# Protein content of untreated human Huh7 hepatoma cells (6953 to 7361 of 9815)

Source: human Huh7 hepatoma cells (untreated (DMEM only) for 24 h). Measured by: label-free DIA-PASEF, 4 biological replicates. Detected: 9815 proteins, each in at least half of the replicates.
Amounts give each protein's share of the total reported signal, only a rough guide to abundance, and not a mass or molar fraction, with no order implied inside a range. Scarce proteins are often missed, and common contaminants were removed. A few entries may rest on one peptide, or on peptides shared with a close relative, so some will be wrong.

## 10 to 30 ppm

• ABCC10
• ABCG2
• ABHD13
• ACTR3B
• AEBP2
• AKR1D1
• ALAS2
• ALX1
• AMPD3
• APLF
• APOBEC3F
• APOL5
• ARHGAP11A
• ARHGAP19
• ARL2BP
• ARMC9
• ATG101
• ATG2B
• ATG4C
• BBX
• BCHE
• BICD1
• BLOC1S2
• BLOC1S4
• BMI1
• BORCS6
• BTN2A1
• C2orf69
• C2orf76
• C9orf40
• CAB39L
• CASP7
• CCDC127
• CCDC141
• CCHCR1
• CCNT2
• CCP110
• CD109
• CD164
• CD9
• CDO1
• CERS4
• CGAS
• CHFR
• CHST10
• CIAO2A
• CIAO3
• CLN3
• CMTM8
• CNNM2
• COL4A6
• COX18
• CREB5
• CRYAB
• CWC25
• CXXC5
• CYP1A1
• DCAKD
• DCBLD2
• DCHS1
• DDX59
• DGKD
• DGKK
• DIPK1A
• DKK1
• DLK1
• DNA2
• DNAH12
• DNAH17
• DOP1B
• DTL
• E2F6
• EAPP
• EEF1AKMT1
• ENDOD1
• ENOSF1
• ENTR1
• EPB41L3
• EPC1
• FAM135A
• FAM241A
• FARS2
• FBXO4
• FCHSD2
• FGFR1
• FHOD1
• FIGNL1
• FKBPL
• FMNL3
• FN3K
• FOLH1
• FOXO3
• FRY
• FUOM
• FZD1
• GAPDHS
• GATA4
• GCH1
• GDPD1
• GMEB2
• GNPTAB
• GORAB
• GPATCH2
• GPR39
• GPRIN1
• GPX3
• GRIP2
• HECW2
• HPS3
• HSPB6
• IFRD1
• IFT81
• IGLL5
• IGSF3
• IL17RA
• IL17RB
• ING4
• INPP5K
• IP6K1
• IRS2
• JMJD4
• KAT5
• KATNB1
• KCTD21
• KDM5B
• KIAA0232
• KIF13A
• KIF3C
• KLHDC2
• KLHL18
• KLHL5
• KXD1
• LAMA4
• LDB1
• LIAS
• LIN37
• LIPT2
• LRRC8D
• MACIR
• MAPKAPK3
• MBD4
• MBP
• MEF2C
• METAP1D
• MFGE8
• MLIP
• MORC4
• MPLKIP
• MRM1
• MRPL32
• MRPS33
• MTRF1
• MTRF1L
• MYH15
• NCKIPSD
• NEBL
• NHLRC1
• NMT2
• NR3C1
• NR4A3
• NSD1
• NSMAF
• NSMCE1
• NXT2
• OSBPL1A
• OSBPL6
• OSMR
• OTULINL
• P3H3
• PAFAH2
• PAGR1
• PARM1
• PARP9
• PDP2
• PER2
• PIGO
• PIP4P2
• PKMYT1
• PLA2G12B
• PLCG2
• PLCH1
• POLE3
• POM121C
• POMT1
• PON1
• POP4
• PPFIA3
• PPP2R5A
• PPP3CB
• PRDM2
• PRELID1
• PWWP3A
• R3HDM4
• RAD17
• RAPGEF6
• RCCD1
• RERE
• REX1BD
• REXO1
• RGP1
• RHBDF1
• RMI2
• RRAGC
• RSBN1
• RSRC1
• RTTN
• S1PR3
• SACS
• SAP30L
• SCAI
• SDR39U1
• SELENON
• SELENOS
• SEMA4G
• SERINC5
• SERPINA3
• SERPINI1
• SIPA1L1
• SKIL
• SLC19A2
• SLC23A2
• SLC25A23
• SLC25A26
• SLC35C1
• SLC38A3
• SLC47A1
• SLC67A1
• SLC7A7
• SMC6
• SMIM7
• SNAP47
• SNRK
• SPAG17
• SPG11
• SPOP
• STYX
• SULT1E1
• SYTL4
• TANGO2
• TAP1
• TBX2
• TCEANC2
• TECPR1
• THBS4
• TIMM23
• TJP3
• TLE5
• TMCC1
• TMEM120A
• TMEM35B
• TMEM50A
• TMEM63B
• TNK1
• TOMM40L
• TPD52L1
• TPST2
• TRADD
• TRAF3
• TRIM14
• TSC22D1
• TTF1
• TUBGCP5
• TXNDC11
• UBB/UBC
• UBD
• UBN1
• UMAD1
• USP34
• USP42
• VANGL1
• VEZF1
• VNN1
• WARS2
• WDFY3
• WWTR1
• XYLT2
• YBEY
• ZBED1
• ZBTB39
• ZC3H8
• ZCRB1
• ZEB1
• ZKSCAN8
• ZNF141
• ZNF217
• ZNF446
• ZNF507
• ZNF564
• ZNF672
• ZNF691
• ZNF99
• ZRANB3

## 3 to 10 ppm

• ABCB4
• ACAP3
• ACP6
• ACVR1B
• AGPAT3
• AGTPBP1
• ANKRD13C
• ANKRD44
• ARL6
• ATF1
• BNIP2
• BNIP3L
• BTBD2
• C15orf39
• CCDC61
• CCDC92
• CDC45
• CDR2L
• CERS5
• CHMP4C
• CLCN7
• CLIC6
• CMTM6
• COL26A1
• CREB3L2
• CRYM
• CUEDC2
• CYTH2
• DDHD1
• DNAJC24
• ELAC1
• EML3
• EPDR1
• ESCO2
• EVI5
• F13A1
• FAAP20
• FAM168A
• FBRSL1
• FCF1
• FGFR1OP2
• FMO1
• GOLGA8A/GOLGA8B
• GREB1
• GSTA1
• HDAC8
• HERPUD2
• HMG20B
• ISG20
• KAT6A
• KCTD5
• KIAA0586
• KYNU
• LMO4
• LRG1
• MAPRE3
• MAX
• MCUB
• MEX3C
• MOSPD1
• MPND
• MRM2
• MUTYH
• NABP2
• NECTIN1
• NLRX1
• NMRK1
• NOL4L
• NUDT4B
• OFD1
• OSTM1
• PDSS1
• PEX6
• PITPNC1
• PKD2
• PLEKHG2
• PLSCR1
• RASSF1
• RBP5
• RBPMS2
• RFT1
• RNF13
• RTN2
• RUSC1
• SATB1
• SEMA6B
• SLC35D1
• SLC39A5
• SLC6A9
• SMAD2
• SNRNP27
• SOX6
• TAPBP
• TBC1D25
• TENT2
• TEPSIN
• TET3
• TMCC3
• TNFAIP8L1
• TRAPPC10
• TRIM35
• TRPV2
• USP1
• USP22
• UTP23
• VAMP2
• WNK2
• WRAP73
• XKR8
• XPA
• ZDHHC4
• ZMYM5
• ZNF260
• ZNF316
• ZNF511
• ZNF687
• ZNF827